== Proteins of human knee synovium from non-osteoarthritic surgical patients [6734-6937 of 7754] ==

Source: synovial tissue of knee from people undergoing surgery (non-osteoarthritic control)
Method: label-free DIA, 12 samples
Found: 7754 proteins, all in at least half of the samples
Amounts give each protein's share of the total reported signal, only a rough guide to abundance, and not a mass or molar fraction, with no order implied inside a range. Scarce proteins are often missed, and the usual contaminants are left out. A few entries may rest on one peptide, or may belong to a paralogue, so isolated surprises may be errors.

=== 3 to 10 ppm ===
A4GALT
ABCD4
ACOX2
ACSM2B
ACSM5
ADRA2A
AFG1L
ANAPC2
ANKIB1
APBB2
ARG1
ARHGAP5
ATF7
ATP8A1
B3GNT9
BBS5
BCAR1
BIRC6
BRD7
C12orf57
CAMSAP2
CBX8
CCDC88B
CHPF
CHST15
CNEP1R1
CNOT6L
CNOT7
COQ10A
COX18
CXADR
DAPK1
DBH
DDX20
DHX32
DMGDH
DNAJA4
DOLK
DPH1
DSE
DYNC2H1
EED
EEIG2
EFNA5
EHMT2
EXOG
EXTL2
F8A1
FBXO38
FBXW2
FIG4
FIP1L1
FOXP1
FPGS
FUT4
GALNT12
GATAD2B
GDPGP1
GNA15
GORASP1
GTF3C2
HDAC4
HGH1
IFI44
IGSF3
IPO13
L1CAM
LENG9
LMBRD2
LPCAT4
MAFG
MAGI1
MAP3K5
MAP3K6
MAP4K5
MAPK7
MCM7
MECR
MED14
MED17
MED27
MICAL3
MOCS1
MOCS3
MON1B
MRTFB
MTA3
NAA16
NBEAL2
NCAM2
NECTIN1
NFKBIB
NOC4L
ORC5
OSCAR
P4HTM
PALS1
PCNT
PDZD8
PEAK1
PEBP4
PEX5
PHF1
PJA2
POLR3A
POT1
RBM45
RCC1L
RDH13
REM1
REPS1
RFX5
RRP15
SAP30BP
SESN1
SFT2D1
SGF29
SLFN11
SMC2
SNAP47
SORCS2
SSH1
STK11
STON2
TAF13
TAF5
TAF6
TANC1
TASOR
TBC1D8B
TBCC
TDRKH
TEK
TMED8
TMEM53
TMUB1
TRAF1
TUBGCP4
UBL5
USP34
VRK2
WDR6
WWOX
YOD1
ZBTB14
ZC3H7B
ZDHHC5
ZSWIM8

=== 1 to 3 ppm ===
ADGRF5
AKAP9
ALKBH5
AP5S1
APH1A
C6orf120
CHCHD2P9/CHCHD2
CIZ1
CTDSP2
CUEDC1
DNMT3A
DUSP22
DVL3
EEF1AKMT2
EPC1
EPG5
EPX
ERICH1
FKBP14
FRMD4A
GON7
IGHV3-35
INO80
INTS1
ITFG2
ITPRID2
KCNMA1
LLPH
LMTK2
LRRC20
LYST
MACO1
MED23
MERTK
METTL15
MLXIPL
MON1A
MRPL13
MRPL35
OSBPL6
PHKA1
PNO1
PTPN14
RAB11FIP1
RBM42
RBMS2
RBPMS
SLC35B3
SNX13
STRN4
TRIM38
TTC4
UBE3B
UBR5
URGCP
WDR55